Polar metabolites in blood plasma of sedentary adult male F344 rats

Male Fischer 344 rats aged 6 months were kept sedentary for 8 weeks as controls for a progressive treadmill endurance training program. Five days a week they were placed on a non-moving treadmill for 15 minutes, on a schedule similar to that of the runners. Their blood plasma was profiled for small polar metabolites by ion-pair liquid chromatography and negative-mode mass spectrometry.

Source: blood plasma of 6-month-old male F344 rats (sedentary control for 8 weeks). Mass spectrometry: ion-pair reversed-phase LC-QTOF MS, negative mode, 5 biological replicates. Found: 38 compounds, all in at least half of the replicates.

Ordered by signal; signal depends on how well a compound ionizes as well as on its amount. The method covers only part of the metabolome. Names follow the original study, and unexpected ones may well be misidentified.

  Lactic acid
  Leucine
  Glutamine
  Tryptophan
  Malic acid
  Phenylalanine
  Pyruvic acid
  Hexose
  Glucose
  Valine
  Tyrosine
  Glutamic acid
  Isoleucine
  Threonine
  Pantothenic acid
  Taurine
  Gluconic acid
  Succinic acid
  Aspartic acid
  2-Oxoglutaric acid
  Proline
  Deoxyuridine
  Methionine
  Alanine
  Citric acid or Isocitric acid
  Citrulline
  Ornithine
  Glycerol 3-phosphate
  Asparagine
  Fumaric acid
  UDP-N-acetylglucosamine
  Creatine
  Pentose phosphate
  Creatinine
  Hexose phosphate
  Fructose 6-phosphate
  Arginine
  Glutathione disulfide

The strongest signals come from lactate, leucine and isoleucine, glutamine, tryptophan and malate, as expected for plasma. The urea-cycle intermediates citrulline and ornithine give small signals, while arginine gives only a very weak signal in this negative-mode method. Each compound ionizes with its own efficiency, so ranks are not a direct guide to concentration.